## HNRNPR – Heterogeneous nuclear ribonucleoprotein R in Sus scrofa [M3V815]

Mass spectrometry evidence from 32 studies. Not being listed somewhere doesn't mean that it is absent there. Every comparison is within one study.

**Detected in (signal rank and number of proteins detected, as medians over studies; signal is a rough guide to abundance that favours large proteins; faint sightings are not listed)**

granulosa cells; #72 of 3700 (2 studies, 58 to 87)
pancreatic ductal organoids; #150 of 8300 (1 study)
endometrium; #220 of 5100 (1 study)
peripheral blood mononuclear cells; #200 of 2800 (1 study)
airway leukocytes; #200 of 2400 (1 study)
IPEC-J2 cells (Sus scrofa with Salmonella enterica); #260 of 2100 (1 study)
pancreas; #490 of 6500 (2 studies, 340 to 640)
bladder urothelium; #140 of 490 (1 study)
lung lower lobe; #360 of 3200 (1 study)
lung upper lobe; #360 of 2900 (1 study)
IPEC-J2 cells; #320 of 2000 (1 study)
lung; #560 of 4600 (1 study)
small intestine submucosa; #300 of 1300 (1 study)
lung; #550 of 4200 (2 studies, 480 to 630)
anterior pituitary cells; #720 of 6400 (1 study)
distal colon; #520 of 3200 (1 study)
breast; #450 of 2200 (1 study)
jejunum; #580 of 3500 (1 study)
left atrium; #740 of 5200 (1 study)
caudate nucleus; #730 of 5100 (1 study)
jejunum (Sus scrofa domesticus with Porcine epidemic diarrhea virus); #370 of 1300 (1 study)
vocal fold; #420 of 1600 (1 study)
right atrium; #760 of 5200 (1 study)
pituitary gland; #910 of 6400 (1 study)
glomerulus; #420 of 1400 (1 study)
kidney; #700 of 3300 (1 study)
jejunum; #450 of 1300 (1 study)
right ventricle; #910 of 5000 (1 study)
longissimus dorsi muscle; #930 of 5100 (1 study)
proximal colon; #800 of 3500 (1 study)
cecum; #830 of 3500 (1 study)
stomach pylorus; #770 of 3000 (1 study)
left ventricle; #1000 of 5000 (1 study)
liver; #920 of 3700 (2 studies, 640 to 1200)
stomach fundus; #820 of 2400 (1 study)
cerebral cortex; #1200 of 4600 (1 study)
ileum; #1100 of 3300 (1 study)
heart; #770 of 1400 (1 study)
skeletal muscle; #1500 of 3000 (1 study)
heart; #1300 of 2400 (1 study)
duodenum; #1700 of 3500 (1 study)
heart left ventricle; #2000 of 3500 (1 study)

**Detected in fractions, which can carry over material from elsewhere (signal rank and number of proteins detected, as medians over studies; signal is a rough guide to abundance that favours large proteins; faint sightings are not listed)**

liver, microsomes; #160 of 1600 (1 study)
liver, cytosol; #200 of 1300 (1 study)

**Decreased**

6 months vs 0 months old, large-body Lijiang pigs [longissimus dorsi muscle of large-body Lijiang pigs]: 2.3-fold (n=3)